Methionine--tRNA ligase, mitochondrial (MetRS-m), Drosophila melanogaster

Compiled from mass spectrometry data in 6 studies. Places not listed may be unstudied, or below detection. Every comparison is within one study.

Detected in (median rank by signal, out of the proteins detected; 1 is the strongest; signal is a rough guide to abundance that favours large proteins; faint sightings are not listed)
* flight muscle | no. 1400 of 2200 (1 study)
* head | no. 3000 of 5800 (2 studies, 3000 to 3100)
* prepupa | no. 3600 of 6900 (1 study)
* testis | no. 3300 of 5700 (1 study)
* larva | no. 3200 of 5000 (1 study)

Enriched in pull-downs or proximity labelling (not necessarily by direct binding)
* UV crosslinked vs non-crosslinked — oligo-dT polyA+ RNA pull-downs from Drosophila S2 cells — 19x (n=3)